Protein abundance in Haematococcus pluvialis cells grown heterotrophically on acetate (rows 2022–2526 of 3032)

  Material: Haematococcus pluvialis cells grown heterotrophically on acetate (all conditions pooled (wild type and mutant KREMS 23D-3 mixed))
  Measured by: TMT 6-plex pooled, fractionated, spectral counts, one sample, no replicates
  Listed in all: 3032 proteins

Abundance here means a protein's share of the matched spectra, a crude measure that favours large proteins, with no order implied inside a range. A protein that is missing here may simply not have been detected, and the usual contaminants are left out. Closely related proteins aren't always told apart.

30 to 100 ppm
  HaLaN_00023 Uncharacterized protein
  HaLaN_00162 Methyltransf_11 domain-containing protein
  HaLaN_00201 Cactin_mid domain-containing protein
  HaLaN_00338 DUF1499 domain-containing protein
  HaLaN_00342 Mitochondrial import inner membrane translocase subunit Tim21
  HaLaN_00512 Uncharacterized protein
  HaLaN_00516 PLAT domain-containing protein
  HaLaN_00524 Uncharacterized protein
  HaLaN_00712 Uncharacterized protein
  HaLaN_00716 tRNA pseudouridine synthase D
  HaLaN_00761 CSN8_PSD8_EIF3K domain-containing protein
  HaLaN_00804 Uncharacterized protein
  HaLaN_00824 RNA helicase
  HaLaN_00894 TPR_REGION domain-containing protein
  HaLaN_00913 RRM domain-containing protein
  HaLaN_00980 Uncharacterized protein
  HaLaN_00982 Uncharacterized protein
  HaLaN_01058 Uncharacterized protein
  HaLaN_01132 Uncharacterized protein
  HaLaN_01249 Thioredoxin domain-containing protein
  HaLaN_01275 Uncharacterized protein
  HaLaN_01283 SANT domain-containing protein
  HaLaN_01352 Glycosyl transferase family 8
  HaLaN_01426 Cullin-associated NEDD8-dissociated 1 isoform A
  HaLaN_01429 Uncharacterized protein
  HaLaN_01442 PPDK_N domain-containing protein
  HaLaN_01490 Senescence domain-containing protein
  HaLaN_01508 Hydrolase_4 domain-containing protein
  HaLaN_01573 DUF3506 domain-containing protein
  HaLaN_01624 Uncharacterized protein
  HaLaN_01696 Uncharacterized protein
  HaLaN_01780 Adenylate kinase
  HaLaN_01811 COP-II coat subunit
  HaLaN_01843 Uncharacterized protein
  HaLaN_01909 Uncharacterized protein
  HaLaN_01925 Prefoldin subunit 2
  HaLaN_01934 Uncharacterized protein
  HaLaN_01960 Uncharacterized protein
  HaLaN_01983 TFIIS central domain-containing protein
  HaLaN_02154 Putative CCR4-associated factor 1
  HaLaN_02204 Uncharacterized protein
  HaLaN_02256 T-complex protein 1 subunit gamma
  HaLaN_02295 Protein kinase domain-containing protein
  HaLaN_02305 Charged multivesicular body protein 3
  HaLaN_02328 ABC transporter domain-containing protein
  HaLaN_02391 Extracellular matrix glycoprotein pherophorin-V32
  HaLaN_02437 type I protein arginine methyltransferase
  HaLaN_02450 Uncharacterized protein
  HaLaN_02477 Guanylate cyclase domain-containing protein
  HaLaN_02619 Syntaxin-52
  HaLaN_02799 Protein transport protein SEC23
  HaLaN_02820 Uncharacterized protein
  HaLaN_02847 Uncharacterized protein
  HaLaN_02902 MFS domain-containing protein
  HaLaN_02922 Glutamate N-acetyltransferase
  HaLaN_03044 HMA domain-containing protein
  HaLaN_03056 Vacuolar ATP synthase subunit E
  HaLaN_03103 Uncharacterized protein
  HaLaN_03112 Flagellar-associated protein 61
  HaLaN_03202 Uncharacterized protein
  HaLaN_03240 Senescence domain-containing protein
  HaLaN_03248 Mitochondrial ribosomal protein L23
  HaLaN_03355 Chlorophyll a-b binding protein, chloroplastic
  HaLaN_03413 ADP-ribosylation factor-like protein 2
  HaLaN_03417 protein-serine/threonine phosphatase
  HaLaN_03445 NHase_beta domain-containing protein
  HaLaN_03623 Uncharacterized protein
  HaLaN_03675 Uncharacterized protein
  HaLaN_03707 Acyl-coenzyme A oxidase
  HaLaN_03758 ADP-ribosylation factor-like protein 1
  HaLaN_03773 Uncharacterized protein
  HaLaN_03786 PLAT domain-containing protein
  HaLaN_03900 3-phosphoshikimate 1-carboxyvinyltransferase
  HaLaN_03924 A_deaminase domain-containing protein
  HaLaN_03926 WD_REPEATS_REGION domain-containing protein
  HaLaN_03938 Uncharacterized protein
  HaLaN_04046 EF-hand domain-containing protein
  HaLaN_04256 Selenoprotein O
  HaLaN_04283 Aldo_ket_red domain-containing protein
  HaLaN_04296 Uncharacterized protein
  HaLaN_04455 ANK_REP_REGION domain-containing protein
  HaLaN_04602 MIR domain-containing protein
  HaLaN_04703 Uncharacterized protein
  HaLaN_04753 DNA-directed RNA polymerase II subunit RPB7
  HaLaN_04797 Beta_elim_lyase domain-containing protein
  HaLaN_04989 Uncharacterized protein
  HaLaN_05061 HMA domain-containing protein
  HaLaN_05087 Uncharacterized protein
  HaLaN_05120 Uncharacterized protein
  HaLaN_05134 AB hydrolase-1 domain-containing protein
  HaLaN_05164 MIT domain-containing protein
  HaLaN_05270 Peptidylprolyl isomerase
  HaLaN_05386 Cysteine desulfurase
  HaLaN_05420 THO complex subunit 5
  HaLaN_05452 Uncharacterized protein
  HaLaN_05454 SEC1 family transport protein SLY1
  HaLaN_05459 Dynein-1, subspecies f
  HaLaN_05465 PALP domain-containing protein
  HaLaN_05568 protein-histidine N-methyltransferase
  HaLaN_05595 CDP-diacylglycerol--glycerol-3-phosphate 3-phosphatidyltransferase
  HaLaN_05664 Uncharacterized protein
  HaLaN_05698 DNA_MISMATCH_REPAIR_2 domain-containing protein
  HaLaN_05782 S1 motif domain-containing protein
  HaLaN_05837 Membrane insertase YidC/Oxa/ALB C-terminal domain-containing protein
  HaLaN_06047 Fe-S cluster assembly protein SufD
  HaLaN_06092 Uncharacterized protein
  HaLaN_06174 USP domain-containing protein
  HaLaN_06179 Ubiquitin_conjugat_2 domain-containing protein
  HaLaN_06245 Transmembrane 9 superfamily member
  HaLaN_06247 Protein kinase domain-containing protein
  HaLaN_06250 Sm domain-containing protein
  HaLaN_06251 Uncharacterized protein
  HaLaN_06336 Coiled-coil domain-containing protein 12
  HaLaN_06342 PUB domain-containing protein
  HaLaN_06402 Glyco_transf_5 domain-containing protein
  HaLaN_06450 Glutamine amidotransferase type-2 domain-containing protein
  HaLaN_06481 Importin N-terminal domain-containing protein
  HaLaN_06485 AAA domain-containing protein
  HaLaN_06782 Uncharacterized protein
  HaLaN_06973 OBG-type G domain-containing protein
  HaLaN_07046 NFACT-R_1 domain-containing protein
  HaLaN_07095 F-box domain-containing protein
  HaLaN_07098 TPR_REGION domain-containing protein
  HaLaN_07102 Uncharacterized protein
  HaLaN_07244 PEROXIDASE_4 domain-containing protein
  HaLaN_07390 Valine--tRNA ligase
  HaLaN_07467 Translation initiation factor eIF-2B subunit alpha/beta/delta-like protein
  HaLaN_07473 Protein kinase domain-containing protein
  HaLaN_07546 Amidohydro-rel domain-containing protein
  HaLaN_07609 Inositol-1-monophosphatase
  HaLaN_07622 CAP-Gly domain-containing protein
  HaLaN_07657 SAM_MPBQ_MSBQ_MT domain-containing protein
  HaLaN_07849 Response regulatory domain-containing protein
  HaLaN_07930 PUB domain-containing protein
  HaLaN_08095 PEP-utilizers_C domain-containing protein
  HaLaN_08199 Uncharacterized protein
  HaLaN_08279 eIF3 p110
  HaLaN_08294 Methyltransf_11 domain-containing protein
  HaLaN_08351 Uncharacterized protein
  HaLaN_08366 Heat shock protein hsp70E
  HaLaN_08385 Fumarate hydratase
  HaLaN_08483 MFAP1 domain-containing protein
  HaLaN_08662 Non-canonical E2 ubiquitin-conjugating enzyme C-terminal domain-containing protein
  HaLaN_08752 Ribonuclease
  HaLaN_08753 30S ribosomal protein S1, chloroplastic
  HaLaN_08837 Glycine--tRNA ligase
  HaLaN_08870 Uncharacterized protein
  HaLaN_08999 Fe2OG dioxygenase domain-containing protein
  HaLaN_09006 AMP-binding domain-containing protein
  HaLaN_09012 Methylcrotonoyl-CoA carboxylase
  HaLaN_09056 4-alpha-glucanotransferase
  HaLaN_09070 UDP-arabinopyranose mutase
  HaLaN_09105 Uncharacterized protein
  HaLaN_09131 RPA_C domain-containing protein
  HaLaN_09257 Uncharacterized protein
  HaLaN_09399 Formyl_trans_N domain-containing protein
  HaLaN_09500 Helicase C-terminal domain-containing protein
  HaLaN_09590 Nucleotid_trans domain-containing protein
  HaLaN_09633 Usp domain-containing protein
  HaLaN_09649 Fibronectin type-III domain-containing protein
  HaLaN_09704 AB hydrolase-1 domain-containing protein
  HaLaN_09731 CCR4-Not complex component, Not1-domain-containing protein
  HaLaN_09753 Ubiquitin_conjugat_2 domain-containing protein
  HaLaN_09859 Component of CCR4-NOT transcriptional regulator complex
  HaLaN_09872 Kinesin-like protein
  HaLaN_09993 Protein phosphatase
  HaLaN_10013 Uncharacterized protein
  HaLaN_10029 Ribosomal back-translocase
  HaLaN_10149 GRAM domain-containing protein
  HaLaN_10202 Uncharacterized protein
  HaLaN_10214 Protein phosphatase
  HaLaN_10232 RCK N-terminal domain-containing protein
  HaLaN_10406 MPN domain-containing protein
  HaLaN_10456 S-formylglutathione hydrolase
  HaLaN_10559 Uncharacterized protein
  HaLaN_10616 Heme oxygenase
  HaLaN_10645 Uncharacterized protein
  HaLaN_10650 NAD(P)-bd_dom domain-containing protein
  HaLaN_10715 Uncharacterized protein
  HaLaN_10785 J domain-containing protein
  HaLaN_10966 Rubredoxin-like domain-containing protein
  HaLaN_11106 Uncharacterized protein
  HaLaN_11147 WW domain-containing protein
  HaLaN_11173 PH domain-containing protein
  HaLaN_11293 Cysteine desulfurase
  HaLaN_11300 G-patch domain-containing protein
  HaLaN_11357 RuvB-like helicase
  HaLaN_11368 Uncharacterized protein
  HaLaN_11466 PG_binding_1 domain-containing protein
  HaLaN_11495 mRNA export factor GLE1
  HaLaN_11540 Uncharacterized protein
  HaLaN_11543 ABCF3 PWI-like helical bundle domain-containing protein
  HaLaN_11591 Uncharacterized protein
  HaLaN_11596 NTP_transferase domain-containing protein
  HaLaN_11663 Biotin carboxylase
  HaLaN_11682 VKc domain-containing protein
  HaLaN_11724 Uncharacterized protein
  HaLaN_11800 Ubiquitin-like domain-containing protein
  HaLaN_11802 Uncharacterized protein
  HaLaN_11931 Ubiquitin-like domain-containing protein
  HaLaN_11934 S6PP domain-containing protein
  HaLaN_12009 Uncharacterized protein
  HaLaN_12059 SET domain-containing protein
  HaLaN_12210 SGNH hydrolase-type esterase domain-containing protein
  HaLaN_12313 Uncharacterized protein
  HaLaN_12355 Iron-sulfur cluster assembly protein
  HaLaN_12356 Uncharacterized protein
  HaLaN_12539 ABC transporter domain-containing protein
  HaLaN_12552 Segregation protein A
  HaLaN_12607 Ubiquitin-like domain-containing protein
  HaLaN_12753 Uncharacterized protein
  HaLaN_12767 U4/U6.U5 tri-snRNP-associated protein 2
  HaLaN_12781 FAD_binding_3 domain-containing protein
  HaLaN_12850 ANK_REP_REGION domain-containing protein
  HaLaN_12893 Kinesin-like protein
  HaLaN_12899 Uncharacterized protein
  HaLaN_12930 Uncharacterized protein
  HaLaN_12933 DNA-directed RNA polymerase
  HaLaN_12948 PAP_fibrillin domain-containing protein
  HaLaN_13049 Rubis-subs-bind domain-containing protein
  HaLaN_13055 F-box-like
  HaLaN_13283 Elongin-C
  HaLaN_13345 CULLIN_2 domain-containing protein
  HaLaN_13359 Tim44 domain-containing protein
  HaLaN_13399 A2M domain-containing protein
  HaLaN_13401 Small ubiquitin-related modifier
  HaLaN_13468 Uncharacterized protein
  HaLaN_13487 Uncharacterized protein
  HaLaN_13512 Uncharacterized protein
  HaLaN_13516 Elongation factor G, mitochondrial
  HaLaN_13613 Small nuclear ribonucleoprotein Sm D3
  HaLaN_13617 Ferritin
  HaLaN_13866 Uncharacterized protein
  HaLaN_13888 C2 Aida-type domain-containing protein
  HaLaN_13890 Uncharacterized protein
  HaLaN_13899 Rho-GAP domain-containing protein
  HaLaN_14078 ARF-related small GTPase
  HaLaN_14082 DUF7794 domain-containing protein
  HaLaN_14203 Small nuclear ribonucleoprotein E
  HaLaN_14383 PsbP domain-containing protein
  HaLaN_14390 Era-type G domain-containing protein
  HaLaN_14398 DNA-directed RNA polymerase
  HaLaN_14469 Uncharacterized protein
  HaLaN_14644 Putative zinc metalloprotease
  HaLaN_14671 Peptidase_S9 domain-containing protein
  HaLaN_14675 DEK_C domain-containing protein
  HaLaN_14676 PC4 domain-containing protein
  HaLaN_14803 Uncharacterized protein
  HaLaN_14842 RRM domain-containing protein
  HaLaN_14868 FkbM family methyltransferase
  HaLaN_14956 Heterogeneous nuclear ribonucleoprotein Q acidic domain-containing protein
  HaLaN_14964 Serine/threonine-protein phosphatase
  HaLaN_15071 Uncharacterized protein
  HaLaN_15102 Trafficking protein particle complex subunit
  HaLaN_15185 Senescence domain-containing protein
  HaLaN_15236 Protein arginine N-methyltransferase 1
  HaLaN_15394 DNA_MISMATCH_REPAIR_2 domain-containing protein
  HaLaN_15553 2Fe-2S ferredoxin-type domain-containing protein
  HaLaN_15686 Uncharacterized protein
  HaLaN_15691 Uncharacterized protein
  HaLaN_15710 Vacuolar-sorting receptor 2
  HaLaN_15790 Ser/thr protein kinase
  HaLaN_15852 Cwf21 domain-containing protein
  HaLaN_15894 Glutamyl-tRNA(Gln) amidotransferase subunit B, chloroplastic/mitochondrial
  HaLaN_15923 Cog4 domain-containing protein
  HaLaN_15950 ANK_REP_REGION domain-containing protein
  HaLaN_15963 Protein kinase domain-containing protein
  HaLaN_15968 Uncharacterized protein
  HaLaN_15981 Uncharacterized protein
  HaLaN_16248 AAA domain-containing protein
  HaLaN_16304 C-type cytochrome synthesis protein 1
  HaLaN_16328 Nucleolar GTP-binding protein 1
  HaLaN_16333 Uncharacterized protein
  HaLaN_16341 Aurora kinase
  HaLaN_16406 AAA domain-containing protein
  HaLaN_16476 Proteasome endopeptidase complex
  HaLaN_16570 SURF6 domain-containing protein
  HaLaN_16598 Uncharacterized protein
  HaLaN_16631 Protein-serine/threonine phosphatase
  HaLaN_16707 Nucleotide-diphospho-sugar transferase domain-containing protein
  HaLaN_17037 Uncharacterized protein
  HaLaN_17270 Thioredoxin domain-containing protein
  HaLaN_17276 40S ribosomal protein S8
  HaLaN_17464 Uncharacterized protein
  HaLaN_17471 Glutamyl-tRNA synthetase
  HaLaN_17687 Uncharacterized protein
  HaLaN_17753 Peptidylprolyl isomerase
  HaLaN_17766 Zeaxanthin epoxidase, chloroplastic
  HaLaN_17893 17 kDa surface antigen
  HaLaN_17914 Glutamyl-tRNA(Gln) amidotransferase subunit B, chloroplastic/mitochondrial
  HaLaN_17960 Uncharacterized protein
  HaLaN_17964 Flavodoxin-like domain-containing protein
  HaLaN_17970 DNA recombination-mediator protein A
  HaLaN_17993 Transketolase_1 domain-containing protein
  HaLaN_18017 Uncharacterized protein
  HaLaN_18050 Uncharacterized protein
  HaLaN_18074 BTB domain-containing protein
  HaLaN_18089 Small ribosomal subunit protein uS17c
  HaLaN_18217 Uncharacterized protein
  HaLaN_18267 5'-3' exoribonuclease 1
  HaLaN_18321 ATP-dependent RNA helicase DDX23/PRP28
  HaLaN_18324 Uncharacterized protein
  HaLaN_18538 Glutathione synthetase ATP-binding domain-like protein
  HaLaN_18616 2OG-FeII_Oxy_3 domain-containing protein
  HaLaN_18622 Uncharacterized protein
  HaLaN_18723 Uncharacterized protein
  HaLaN_18829 Spindle assembly abnormal 6-like protein
  HaLaN_18974 Putative transporter C3B8.04c
  HaLaN_19021 WD_REPEATS_REGION domain-containing protein
  HaLaN_19080 Acyl-CoA_dh_1 domain-containing protein
  HaLaN_19103 U-box domain-containing protein
  HaLaN_19106 ANK_REP_REGION domain-containing protein
  HaLaN_19116 EF-hand domain-containing protein
  HaLaN_19149 DEAD box RNA helicase CiRH10
  HaLaN_19241 Na_Ca_ex domain-containing protein
  HaLaN_19354 Uncharacterized protein
  HaLaN_19359 TPT domain-containing protein
  HaLaN_19374 Thioredoxin domain-containing protein
  HaLaN_19379 NADH:ubiquinone oxidoreductase 22 kDa subunit
  HaLaN_19624 Uncharacterized protein
  HaLaN_19747 Uncharacterized protein
  HaLaN_19843 Uncharacterized protein
  HaLaN_19863 DNA primase large subunit C-terminal domain-containing protein
  HaLaN_19916 Uncharacterized protein
  HaLaN_19978 Peptidylprolyl isomerase
  HaLaN_20011 26S proteasome regulatory subunit
  HaLaN_20118 PDZ domain-containing protein
  HaLaN_20152 Histone H1/5
  HaLaN_20167 Divinyl chlorophyllide a 8-vinyl-reductase, chloroplastic
  HaLaN_20300 DNA2/NAM7 helicase helicase domain-containing protein
  HaLaN_20321 Protein kinase domain-containing protein
  HaLaN_20353 Uncharacterized protein
  HaLaN_20441 EGF-like domain-containing protein
  HaLaN_20541 NFX1-type zinc finger-containing protein 1
  HaLaN_20597 Uncharacterized protein
  HaLaN_20658 Uncharacterized protein
  HaLaN_20701 PRA1 family protein
  HaLaN_20738 Low co2 inducible protein A
  HaLaN_20779 Nuclear/nucleolar GTPase 2
  HaLaN_20831 Uncharacterized protein
  HaLaN_20849 Uncharacterized protein
  HaLaN_20873 DUF3707 domain-containing protein
  HaLaN_20905 Glycylpeptide N-tetradecanoyltransferase
  HaLaN_20930 Uncharacterized protein
  HaLaN_21037 Protein kinase domain-containing protein
  HaLaN_21276 Uncharacterized protein
  HaLaN_21358 Golgi apparatus protein 1
  HaLaN_21391 MFS domain-containing protein
  HaLaN_21446 Uncharacterized protein
  HaLaN_21473 Uncharacterized protein
  HaLaN_21508 DNA topoisomerase 1
  HaLaN_21509 Uncharacterized protein
  HaLaN_21542 Uncharacterized protein
  HaLaN_21604 Uncharacterized protein
  HaLaN_21654 Ubiquitin carboxyl-terminal hydrolase
  HaLaN_21714 DUF155 domain-containing protein
  HaLaN_21731 Uncharacterized protein
  HaLaN_22156 ABC transporter domain-containing protein
  HaLaN_22185 Vacuolar protein sorting-associated protein 35
  HaLaN_22272 Glyoxal oxidase N-terminal domain-containing protein
  HaLaN_22289 RanBD1 domain-containing protein
  HaLaN_22376 Uncharacterized protein
  HaLaN_22423 SAS-6_N domain-containing protein
  HaLaN_22528 Uncharacterized protein
  HaLaN_22682 ATP-binding cassette, sub-family F, member 2
  HaLaN_22718 HtrA-like protein
  HaLaN_22785 Uncharacterized protein
  HaLaN_22789 Ecto-5'-nucleotidase
  HaLaN_22940 ACT domain-containing protein
  HaLaN_22952 UDP-glucose 6-dehydrogenase
  HaLaN_22967 ETF domain-containing protein
  HaLaN_22976 Uncharacterized protein
  HaLaN_22994 Carbonic anhydrase
  HaLaN_23029 N-acetyltransferase domain-containing protein
  HaLaN_23033 Uncharacterized protein
  HaLaN_23094 DNA replication factor C complex subunit 3
  HaLaN_23146 SurE domain-containing protein
  HaLaN_23193 PlsC domain-containing protein
  HaLaN_23245 Signal recognition particle subunit SRP68
  HaLaN_23334 Uncharacterized protein
  HaLaN_23365 Uncharacterized protein
  HaLaN_23438 phosphoribosyl-ATP diphosphatase
  HaLaN_23465 ClpB chaperone, Hsp100 family
  HaLaN_23529 Uncharacterized protein
  HaLaN_23543 Uncharacterized protein
  HaLaN_23605 HARE-HTH domain-containing protein
  HaLaN_23625 Extracellular protease
  HaLaN_23668 Aldo_ket_red domain-containing protein
  HaLaN_23795 Ubiquitin-like domain-containing protein
  HaLaN_23833 eIF3 p110
  HaLaN_23856 Protein kinase domain-containing protein
  HaLaN_23865 ARID domain-containing protein
  HaLaN_23897 ABC transporter domain-containing protein
  HaLaN_24146 S5 DRBM domain-containing protein
  HaLaN_24215 Mitogen-activated protein kinase
  HaLaN_24268 Uncharacterized protein
  HaLaN_24319 Phenylalanine--tRNA ligase
  HaLaN_24368 Uncharacterized protein
  HaLaN_24451 Thioredoxin domain-containing protein
  HaLaN_24527 GST C-terminal domain-containing protein
  HaLaN_24675 30S ribosomal protein S1
  HaLaN_24723 Zf-C2H2_2 domain-containing protein
  HaLaN_24765 Cytochrome P450
  HaLaN_24878 Tyrosyl-tRNA synthetase
  HaLaN_24906 TPR_REGION domain-containing protein
  HaLaN_24918 Hydrolase_4 domain-containing protein
  HaLaN_25175 Uncharacterized protein
  HaLaN_25189 AAA domain-containing protein
  HaLaN_25207 Uncharacterized protein
  HaLaN_25295 NEDD8-activating enzyme E1 regulatory subunit
  HaLaN_25415 RNA binding protein
  HaLaN_25419 SIS domain-containing protein
  HaLaN_25424 Omega-amidase
  HaLaN_25577 COBW domain-containing protein 1
  HaLaN_25584 Uncharacterized protein
  HaLaN_25659 Coiled-coil domain-containing protein 39
  HaLaN_25738 DUF7912 domain-containing protein
  HaLaN_25755 Thymidylate synthase
  HaLaN_25783 ABC1 domain-containing protein
  HaLaN_25787 ThiF family protein
  HaLaN_25804 Quinolinate phosphoribosyltransferase [decarboxylating]
  HaLaN_25813 Sulfotransfer_1 domain-containing protein
  HaLaN_25902 TOG domain-containing protein
  HaLaN_26009 Cytochrome P450
  HaLaN_26073 BRO1 domain-containing protein
  HaLaN_26162 Homeobox domain-containing protein
  HaLaN_26241 ABC transporter domain-containing protein
  HaLaN_26360 Bap31 domain-containing protein
  HaLaN_26550 J domain-containing protein
  HaLaN_26555 Importin N-terminal domain-containing protein
  HaLaN_26657 Uncharacterized protein
  HaLaN_26675 Uncharacterized protein
  HaLaN_26684 Uncharacterized protein
  HaLaN_26698 WD_REPEATS_REGION domain-containing protein
  HaLaN_26725 Uncharacterized protein
  HaLaN_26819 HTH La-type RNA-binding domain-containing protein
  HaLaN_26850 Uncharacterized protein
  HaLaN_26873 Flagellar associated protein
  HaLaN_26951 Set1/Ash2 histone methyltransferase complex subunit ASH2
  HaLaN_27113 Uncharacterized protein
  HaLaN_27177 Uncharacterized protein
  HaLaN_27212 Glutamine amidotransferase type-2 domain-containing protein
  HaLaN_27240 Flagellar protofilament ribbon protein
  HaLaN_27400 Translation initiation factor IF-3
  HaLaN_27439 Uncharacterized protein
  HaLaN_27615 Uncharacterized protein
  HaLaN_27635 Lysophospholipid acyltransferase
  HaLaN_27813 Uncharacterized protein
  HaLaN_27858 16S rRNA (Guanine(966)-N(2))-methyltransferase RsmD
  HaLaN_27860 Uncharacterized protein
  HaLaN_28103 Protein kinase domain-containing protein
  HaLaN_28114 EF-hand domain-containing protein
  HaLaN_28129 MRG domain-containing protein
  HaLaN_28141 Uncharacterized protein
  HaLaN_28452 DNA_MISMATCH_REPAIR_2 domain-containing protein
  HaLaN_28633 Hydroxyethylthiazole kinase
  HaLaN_28719 Malic_M domain-containing protein
  HaLaN_28898 Mitochondrial carrier protein
  HaLaN_29011 Meiotic nuclear division protein 1 homolog
  HaLaN_29055 N-acetyltransferase domain-containing protein
  HaLaN_29091 PMSR domain-containing protein
  HaLaN_29281 NADH dehydrogenase [ubiquinone] 1 alpha subcomplex subunit 6
  HaLaN_29320 Uncharacterized protein
  HaLaN_29407 Uncharacterized protein
  HaLaN_29456 TLC domain-containing protein
  HaLaN_29535 Uncharacterized protein
  HaLaN_29568 Uncharacterized protein
  HaLaN_29596 eIF-3-zeta
  HaLaN_29667 Putative aarF domain-containing protein kinase
  HaLaN_29745 Uncharacterized protein
  HaLaN_29930 Uncharacterized protein
  HaLaN_29949 tRNA-dihydrouridine(47) synthase [NAD(P)(+)]
  HaLaN_30001 Uncharacterized protein
  HaLaN_30071 Signal recognition particle subunit SRP68
  HaLaN_30086 30S ribosomal protein S1
  HaLaN_30101 Uncharacterized protein
  HaLaN_30250 Transmembrane 9 superfamily member
  HaLaN_30373 NAD(P)-bd_dom domain-containing protein
  HaLaN_30492 Dynein_C domain-containing protein
  HaLaN_30519 Uncharacterized protein
  HaLaN_30689 Uncharacterized protein
  HaLaN_30709 Coatomer subunit zeta
  HaLaN_30842 CP12 domain-containing protein
  HaLaN_30849 Cell division control 48-like protein B
  HaLaN_30876 tRNA-synt_1e domain-containing protein
  HaLaN_31131 Pre-mRNA-splicing factor Syf1/CRNKL1-like C-terminal HAT-repeats domain-containing protein
  HaLaN_31132 Nuclear pore protein
  HaLaN_31414 Uncharacterized protein
  HaLaN_31417 SnoaL-like domain-containing protein
  HaLaN_31450 Uncharacterized protein
  HaLaN_31459 Uncharacterized protein
  HaLaN_31512 Alpha-type protein kinase domain-containing protein
  HaLaN_31756 Aldedh domain-containing protein
  HaLaN_31757 Zf-Tim10_DDP domain-containing protein
  HaLaN_31887 FAD/NAD(P)-binding domain-containing protein
  HaLaN_32517 TLC domain-containing protein
  HaLaN_32715 Nitroreductase
  HaLaN_32762 FAD-binding FR-type domain-containing protein
  HaLaN_32855 AP-4 complex subunit mu
  HaLaN_32979 DEAD box RNA helicase CiRH26
  HaLaN_33092 Alpha_adaptinC2 domain-containing protein
  HaLaN_33127 Uncharacterized protein
  nad5 NADH-ubiquinone oxidoreductase chain 5
  rpl20 50S ribosomal protein L20, chloroplastic
  rps19 30S ribosomal protein S19, chloroplastic